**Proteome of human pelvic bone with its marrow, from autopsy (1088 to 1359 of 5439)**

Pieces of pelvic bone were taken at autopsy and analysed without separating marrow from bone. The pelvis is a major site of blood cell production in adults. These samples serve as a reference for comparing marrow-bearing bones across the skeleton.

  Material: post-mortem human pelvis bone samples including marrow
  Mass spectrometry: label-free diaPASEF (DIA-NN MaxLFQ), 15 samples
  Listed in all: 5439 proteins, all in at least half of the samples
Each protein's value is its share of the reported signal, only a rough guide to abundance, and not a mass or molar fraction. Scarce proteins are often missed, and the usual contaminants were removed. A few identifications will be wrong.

  V-type proton ATPase subunit d 1 (ATP6V0D1) | 0.013%
  RNA-binding protein RO60 (RO60) | 0.013%
  Succinate dehydrogenase [ubiquinone] iron-sulfur subunit, mitochondrial (SDHB) | 0.013%
  S-adenosylmethionine synthase isoform type-2 (MAT2A) | 0.013%
  Mitochondrial import inner membrane translocase subunit Tim10 (TIMM10) | 0.013%
  CUGBP Elav-like family member 2 (CELF2) | 0.013%
  Far upstream element-binding protein 2 (KHSRP) | 0.013%
  Coronin-7 (CORO7) | 0.013%
  V-type proton ATPase subunit B, kidney isoform (ATP6V1B1/ATP6V1B2) | 0.013%
  Actin-related protein 2/3 complex subunit 5-like protein (ARPC5L) | 0.013%
  Guanine nucleotide-binding protein G(i) subunit alpha-3 (GNAI3) | 0.013%
  Alpha-crystallin B chain (CRYAB) | 0.013%
  N-acetylneuraminate-9-phosphate synthase (NANS) | 0.013%
  U6 snRNA-associated Sm-like protein LSm6 (LSM6) | 0.013%
  Tyrosine-protein kinase Fgr (FGR) | 0.013%
  ADP-ribosylation factor-like protein 8B (ARL8B) | 0.013%
  Voltage-gated monoatomic cation channel TMEM109 (TMEM109) | 0.013%
  Transmembrane emp24 domain-containing protein 5 (TMED5) | 0.013%
  SUN domain-containing protein 2 (SUN2) | 0.013%
  Tenascin (TNC) | 0.013%
  Prefoldin subunit 2 (PFDN2) | 0.013%
  Cytochrome P450 4F8 (CYP4F8/CYP4F3) | 0.013%
  Nucleosome assembly protein 1-like 4 (NAP1L4) | 0.013%
  Unconventional myosin-XVIIIa (MYO18A) | 0.013%
  Liver carboxylesterase 1 (CES1) | 0.013%
  UV radiation resistance-associated gene protein (UVRAG) | 0.013%
  Cold shock domain-containing protein E1 (CSDE1) | 0.013%
  26S proteasome regulatory subunit 8 (PSMC5) | 0.013%
  Bifunctional coenzyme A synthase (COASY) | 0.013%
  Protein disulfide-isomerase TMX3 (TMX3) | 0.013%
  Ubiquitin carboxyl-terminal hydrolase 5 (USP5) | 0.013%
  Succinate--CoA ligase [ADP/GDP-forming] subunit alpha, mitochondrial (SUCLG1) | 0.013%
  Four and a half LIM domains protein 1 (FHL1) | 0.013%
  Deoxycytidine kinase (DCK) | 0.013%
  Unconventional myosin-Ic (MYO1C) | 0.013%
  Glutathione hydrolase 5 proenzyme (GGT5) | 0.013%
  BH3-interacting domain death agonist (BID) | 0.013%
  NEDD8-conjugating enzyme Ubc12 (UBE2M) | 0.013%
  Prolyl endopeptidase (PREP) | 0.013%
  Clusterin (CLU) | 0.013%
  Clathrin light chain A (CLTA) | 0.013%
  Kinesin-like protein KIF21B (KIF21B) | 0.013%
  Transmembrane 9 superfamily member 3 (TM9SF3) | 0.013%
  Heparin cofactor 2 (SERPIND1) | 0.013%
  Endophilin-B2 (SH3GLB2) | 0.013%
  G protein-coupled receptor kinase 3 (GRK3) | 0.013%
  Myeloid-associated differentiation marker (MYADM) | 0.013%
  Large ribosomal subunit protein uL6 (RPL9) | 0.013%
  Myosin light chain 3 (MYL3) | 0.013%
  U2 snRNP-associated SURP motif-containing protein (U2SURP) | 0.013%
  Replication protein A 70 kDa DNA-binding subunit (RPA1) | 0.013%
  Eukaryotic translation initiation factor 3 subunit G (EIF3G) | 0.013%
  Phenylalanine--tRNA ligase beta subunit (FARSB) | 0.013%
  GMP synthase [glutamine-hydrolyzing] (GMPS) | 0.013%
  Neuroblast differentiation-associated protein AHNAK (AHNAK) | 0.013%
  Delta-1-pyrroline-5-carboxylate dehydrogenase, mitochondrial (ALDH4A1) | 0.013%
  Synaptogyrin-2 (SYNGR2) | 0.013%
  Protein phosphatase 1 regulatory subunit 7 (PPP1R7) | 0.013%
  Toll-interacting protein (TOLLIP) | 0.013%
  Coronin-1C (CORO1C) | 0.013%
  Putative nucleoside diphosphate kinase (NME2P1/NME2) | 0.013%
  Histone deacetylase complex subunit SAP18 (SAP18) | 0.013%
  Glycerol-3-phosphate dehydrogenase, mitochondrial (GPD2) | 0.013%
  Core-binding factor subunit beta (CBFB) | 0.013%
  Elongation factor-like GTPase 1 (EFL1) | 0.013%
  Tubulin--tyrosine ligase-like protein 12 (TTLL12) | 0.013%
  Procollagen galactosyltransferase 1 (COLGALT1) | 0.013%
  Tyrosine-protein kinase CSK (CSK) | 0.013%
  Cytochrome b5 type B (CYB5B) | 0.013%
  Heat shock 70 kDa protein 4 (HSPA4) | 0.013%
  NADH dehydrogenase [ubiquinone] 1 alpha subcomplex subunit 9, mitochondrial (NDUFA9) | 0.013%
  NADH dehydrogenase [ubiquinone] 1 beta subcomplex subunit 4 (NDUFB4) | 0.013%
  Casein kinase II subunit alpha (CSNK2A1) | 0.013%
  Nuclear pore membrane glycoprotein 210 (NUP210) | 0.012%
  UDP-glucose:glycoprotein glucosyltransferase 2 (UGGT2/UGGT1) | 0.012%
  Thymosin beta-4 (TMSB4X) | 0.012%
  Prefoldin subunit 1 (PFDN1) | 0.012%
  Calpastatin (CAST) | 0.012%
  Protein PML (PML) | 0.012%
  Agrin (AGRN) | 0.012%
  Glutamate--cysteine ligase catalytic subunit (GCLC) | 0.012%
  Dedicator of cytokinesis protein 2 (DOCK2) | 0.012%
  Hsp90 co-chaperone Cdc37 (CDC37) | 0.012%
  Large ribosomal subunit protein eL43 (RPL37A) | 0.012%
  Exportin-7 (XPO7) | 0.012%
  Caspase-3 (CASP3) | 0.012%
  Uroporphyrinogen-III synthase (Mgu) | 0.012%
  Myosin-7 (MYH7/MYH6) | 0.012%
  Protein-arginine deiminase type-2 (PADI2) | 0.012%
  Ceramide transfer protein (CERT1) | 0.012%
  Dynamin-2 (DNM2) | 0.012%
  26S proteasome non-ATPase regulatory subunit 5 (PSMD5) | 0.012%
  E3 ubiquitin-protein ligase TRIM71 (TRIM71) | 0.012%
  Nucleobindin-2 (NUCB2) | 0.012%
  Nucleolar transcription factor 1 (UBTF) | 0.012%
  Peptidyl-prolyl cis-trans isomerase-like 1 (PPIL1) | 0.012%
  U6 snRNA-associated Sm-like protein LSm8 (LSM8) | 0.012%
  Arginine and glutamate-rich protein 1 (ARGLU1) | 0.012%
  Core histone macro-H2A.2 (MACROH2A2) | 0.012%
  Heterogeneous nuclear ribonucleoprotein D-like (HNRNPDL) | 0.012%
  Coiled-coil domain-containing protein 183 (CCDC183) | 0.012%
  Sodium/potassium-transporting ATPase subunit alpha-1 (ATP1A1) | 0.012%
  COP9 signalosome complex subunit 6 (COPS6) | 0.012%
  26S proteasome non-ATPase regulatory subunit 13 (PSMD13) | 0.012%
  Glycerol-3-phosphate dehydrogenase 1-like protein (GPD1L) | 0.012%
  Cyclin-dependent kinase 1 (CDK1) | 0.012%
  NADH-cytochrome b5 reductase 1 (CYB5R1) | 0.012%
  Vesicle-associated membrane protein 8 (VAMP8) | 0.012%
  Macrophage-capping protein (CAPG) | 0.012%
  Vitamin K-dependent protein S (PROS1) | 0.012%
  Dystonin (DST) | 0.012%
  Glutamine--tRNA ligase (QARS1) | 0.012%
  Medium-chain specific acyl-CoA dehydrogenase, mitochondrial (ACADM) | 0.012%
  Aminopeptidase N (ANPEP) | 0.012%
  HLA class I histocompatibility antigen, alpha chain G (HLA-G) | 0.012%
  Regulation of nuclear pre-mRNA domain-containing protein 1B (RPRD1B) | 0.012%
  Splicing factor 3A subunit 1 (SF3A1) | 0.012%
  Charged multivesicular body protein 1b (CHMP1B) | 0.012%
  Glycine--tRNA ligase (GARS1) | 0.012%
  Collagen alpha-1(XIV) chain (COL14A1) | 0.012%
  NADH dehydrogenase [ubiquinone] 1 beta subcomplex subunit 10 (NDUFB10) | 0.012%
  Enoyl-CoA delta isomerase 1, mitochondrial (ECI1) | 0.012%
  Oxidized low-density lipoprotein receptor 1 (OLR1) | 0.012%
  Intermembrane lipid transfer protein VPS13C (VPS13C) | 0.012%
  Alpha-adducin (ADD1) | 0.012%
  Platelet-activating factor acetylhydrolase IB subunit alpha1 (PAFAH1B3) | 0.012%
  Kinesin-like protein KIF20B (KIF20B) | 0.012%
  26S proteasome non-ATPase regulatory subunit 3 (PSMD3) | 0.012%
  Interferon-induced, double-stranded RNA-activated protein kinase (EIF2AK2) | 0.012%
  Nuclear mitotic apparatus protein 1 (NUMA1) | 0.012%
  COP9 signalosome complex subunit 4 (COPS4) | 0.012%
  Phosphatidylinositol transfer protein beta isoform (PITPNB) | 0.012%
  BOS complex subunit NOMO3 (NOMO3/NOMO2) | 0.012%
  Bromodomain-containing protein 8 (BRD8) | 0.012%
  Ras GTPase-activating protein-binding protein 1 (G3BP1) | 0.012%
  Pyruvate dehydrogenase E1 component subunit beta, mitochondrial (PDHB) | 0.012%
  Glycogen phosphorylase, brain form (PYGB) | 0.012%
  Crk-like protein (CRKL) | 0.012%
  Multifunctional protein CAD (CAD) | 0.012%
  Versican core protein (VCAN) | 0.012%
  Serrate RNA effector molecule homolog (SRRT) | 0.012%
  Dynamin-1-like protein (DNM1L) | 0.012%
  Ectonucleoside triphosphate diphosphohydrolase 1 (ENTPD1) | 0.012%
  R3H domain-containing protein 1 (R3HDM1) | 0.012%
  Dynein light chain 1, cytoplasmic (DYNLL1) | 0.012%
  Folate receptor beta (FOLR2) | 0.012%
  Polyadenylate-binding protein 2 (PABPN1) | 0.012%
  Phospholipase A-2-activating protein (PLAA) | 0.012%
  Rho guanine nucleotide exchange factor 1 (ARHGEF1) | 0.012%
  EMILIN-1 (EMILIN1) | 0.012%
  Complement factor B (CFB) | 0.012%
  Mitochondrial import inner membrane translocase subunit TIM44 (TIMM44) | 0.012%
  Thymocyte nuclear protein 1 (THYN1) | 0.012%
  Sorting nexin-6 (SNX6) | 0.012%
  Thioredoxin reductase 1, cytoplasmic (TXNRD1) | 0.012%
  Programmed cell death protein 4 (PDCD4) | 0.012%
  Complement component 1 Q subcomponent-binding protein, mitochondrial (C1QBP) | 0.011%
  Tumor protein D54 (TPD52L2) | 0.011%
  AMSH-like protease (STAMBPL1) | 0.011%
  Histidine-rich glycoprotein (HRG) | 0.011%
  Fumarylacetoacetase (FAH) | 0.011%
  Small nuclear ribonucleoprotein E (SNRPE) | 0.011%
  Cytoskeleton-associated protein 2 (CKAP2) | 0.011%
  Mesencephalic astrocyte-derived neurotrophic factor (MANF) | 0.011%
  Ras-related C3 botulinum toxin substrate 1 (RAC1) | 0.011%
  Protein BRICK1 (BRK1) | 0.011%
  Sorting and assembly machinery component 50 homolog (SAMM50) | 0.011%
  Hepatoma-derived growth factor (HDGF) | 0.011%
  Polyunsaturated fatty acid lipoxygenase ALOX15 (ALOX15) | 0.011%
  Farnesyl pyrophosphate synthase (FDPS) | 0.011%
  Eukaryotic translation initiation factor 4 gamma 1 (EIF4G1) | 0.011%
  Nesprin-3 (SYNE3) | 0.011%
  DnaJ homolog subfamily A member 2 (DNAJA2) | 0.011%
  Probable E3 ubiquitin-protein ligase HERC1 (HERC1) | 0.011%
  Beta-galactosidase (GLB1) | 0.011%
  Ubiquilin-1 (UBQLN1) | 0.011%
  Mitochondrial adenyl nucleotide antiporter SLC25A24 (SLC25A24) | 0.011%
  Retinol-binding protein 4 (RBP4) | 0.011%
  AP-1 complex subunit sigma-2 (AP1S2) | 0.011%
  Myosin-10 (MYH10) | 0.011%
  Proto-oncogene vav (VAV1) | 0.011%
  Protein kinase C delta type (PRKCD) | 0.011%
  Integrin beta-3 (ITGB3) | 0.011%
  Paraspeckle component 1 (PSPC1) | 0.011%
  Non-histone chromosomal protein HMG-17 (HMGN2) | 0.011%
  Eukaryotic peptide chain release factor GTP-binding subunit ERF3A (GSPT1/GSPT2) | 0.011%
  Vigilin (HDLBP) | 0.011%
  V-type proton ATPase subunit C 1 (ATP6V1C1) | 0.011%
  Heat shock protein 105 kDa (HSPH1) | 0.011%
  55 kDa erythrocyte membrane protein (MPP1) | 0.011%
  Mitogen-activated protein kinase kinase kinase kinase 4 (MAP4K4) | 0.011%
  Guanine nucleotide-binding protein G(s) subunit alpha isoforms XLas (GNAS) | 0.011%
  Coatomer subunit beta (COPB1) | 0.011%
  Major vault protein (MVP) | 0.011%
  Leucyl-cystinyl aminopeptidase (LNPEP) | 0.011%
  Ribosomal L1 domain-containing protein 1 (RSL1D1) | 0.011%
  Calumenin (CALU) | 0.011%
  Pyridoxal kinase (PDXK) | 0.011%
  Serine/threonine-protein kinase OSR1 (OXSR1) | 0.011%
  Phosphopantothenate--cysteine ligase (PPCS) | 0.011%
  Endoplasmic reticulum aminopeptidase 1 (ERAP1) | 0.011%
  Transforming growth factor beta-1 proprotein (TGFB1) | 0.011%
  Stomatin-like protein 2, mitochondrial (STOML2) | 0.011%
  Bleomycin hydrolase (BLMH) | 0.011%
  Very-long-chain enoyl-CoA reductase (TECR) | 0.011%
  Transmembrane emp24 domain-containing protein 7 (TMED7) | 0.011%
  NHP2-like protein 1 (SNU13) | 0.011%
  RNA-splicing ligase RtcB homolog (RTCB) | 0.011%
  Apoptosis inhibitor 5 (API5) | 0.011%
  Phosphatidylinositol 5-phosphate 4-kinase type-2 alpha (PIP4K2A) | 0.011%
  Ras-related protein Rap-2b (RAP2B) | 0.011%
  COP9 signalosome complex subunit 1 (GPS1) | 0.011%
  Breakpoint cluster region protein (BCR) | 0.011%
  Pre-mRNA-processing factor 19 (PRPF19) | 0.011%
  Probable ATP-dependent RNA helicase DDX6 (DDX6) | 0.011%
  Isovaleryl-CoA dehydrogenase, mitochondrial (IVD) | 0.011%
  Coatomer subunit gamma-1 (COPG1) | 0.011%
  HLA class I histocompatibility antigen, B alpha chain (HLA-B) | 0.011%
  Bis(5'-adenosyl)-triphosphatase ENPP4 (ENPP4) | 0.011%
  Membrane-associated progesterone receptor component 2 (PGRMC2) | 0.011%
  Phosphatidylinositol-3-phosphatase SAC1 (SACM1L) | 0.011%
  Phospholipid hydroperoxide glutathione peroxidase GPX4 (GPX4) | 0.011%
  Dihydrolipoyllysine-residue acetyltransferase component of pyruvate dehydrogenase complex, mitochondrial (DLAT) | 0.011%
  Quinone oxidoreductase (CRYZ) | 0.011%
  Serine/arginine-rich splicing factor 9 (SRSF9) | 0.011%
  V-type proton ATPase subunit G 1 (ATP6V1G1) | 0.011%
  LIM and SH3 domain protein 1 (LASP1) | 0.011%
  Prefoldin subunit 6 (PFDN6) | 0.011%
  Estradiol 17-beta-dehydrogenase 11 (HSD17B11) | 0.011%
  Protein TFG (TFG) | 0.011%
  Tumor necrosis factor alpha-induced protein 8 (TNFAIP8) | 0.011%
  Small COPII coat GTPase SAR1A (SAR1A) | 0.011%
  14-3-3 protein theta (YWHAQ) | 0.011%
  Glycogen [starch] synthase, muscle (GYS1) | 0.011%
  Methionine adenosyltransferase 2 subunit beta (MAT2B) | 0.011%
  Mitochondrial carnitine/acylcarnitine carrier protein (SLC25A20) | 0.011%
  Spectrin beta chain, non-erythrocytic 5 (SPTBN5) | 0.011%
  Protein arginine N-methyltransferase 1 (PRMT1) | 0.011%
  Sarcoplasmic/endoplasmic reticulum calcium ATPase 2 (ATP2A2) | 0.011%
  Lambda-crystallin homolog (CRYL1) | 0.011%
  Translationally-controlled tumor protein (TPT1) | 0.011%
  Structural maintenance of chromosomes protein 2 (SMC2) | 0.011%
  Lysosome membrane protein 2 (SCARB2) | 0.011%
  Sorting nexin-5 (SNX5) | 0.011%
  Tyrosine--tRNA ligase, cytoplasmic (YARS1) | 0.011%
  Thioredoxin-related transmembrane protein 4 (TMX4) | 0.011%
  WD40 repeat-containing protein SMU1 (SMU1) | 0.011%
  Zinc-alpha-2-glycoprotein (AZGP1) | 0.011%
  Pterin-4-alpha-carbinolamine dehydratase (PCBD1) | 0.011%
  Probable ATP-dependent RNA helicase DDX23 (DDX23) | 0.011%
  KH domain-containing, RNA-binding, signal transduction-associated protein 1 (KHDRBS1) | 0.011%
  cAMP-dependent protein kinase type I-alpha regulatory subunit (PRKAR1A) | 0.011%
  Dedicator of cytokinesis protein 8 (DOCK8) | 0.011%
  Tapasin (TAPBP) | 0.011%
  Protein canopy homolog 2 (CNPY2) | 0.011%
  Chitinase domain-containing protein 1 (CHID1) | 0.011%
  DNA repair protein RAD50 (RAD50) | 0.011%
  26S proteasome non-ATPase regulatory subunit 12 (PSMD12) | 0.011%
  Carnitine O-palmitoyltransferase 1, liver isoform (CPT1A) | 0.011%
  Tryptophan--tRNA ligase, cytoplasmic (WARS1) | 0.011%
  Importin-5 (IPO5) | 0.01%
  HLA class II histocompatibility antigen, DRB1 beta chain (HLA-DRB1) | 0.01%
  Lysosomal acid lipase/cholesteryl ester hydrolase (LIPA) | 0.01%
  Syntaxin-binding protein 2 (STXBP2) | 0.01%
  Leucine--tRNA ligase, cytoplasmic (LARS1) | 0.01%
  Mitochondrial carrier homolog 2 (MTCH2) | 0.01%
  Synaptophysin-like protein 1 (SYPL1) | 0.01%
  Dynamin-3 (DNM3) | 0.01%
  HLA class II histocompatibility antigen, DP alpha 1 chain (HLA-DPA1) | 0.01%
  WD repeat-containing protein 87 (WDR87) | 0.01%
  Glucosamine-6-phosphate deaminase 1 (GNPDA1) | 0.01%
  Eukaryotic translation initiation factor 3 subunit M (EIF3M) | 0.01%